# Mesocricetus auratus ADP/ATP translocase (Slc25a4) [A0A1U7QFU8]

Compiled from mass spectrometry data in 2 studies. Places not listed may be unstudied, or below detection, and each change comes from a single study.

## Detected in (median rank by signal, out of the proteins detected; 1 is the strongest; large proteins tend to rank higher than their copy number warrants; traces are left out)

- inferior colliculus — #47 of 5000 (1 study)
- BHK-21 cells — #640 of 7000 (1 study)

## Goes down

- 4 °C cold exposure vs 37 °C [hamster BHK-21 fibroblast cells]: 1.4-fold (n=4)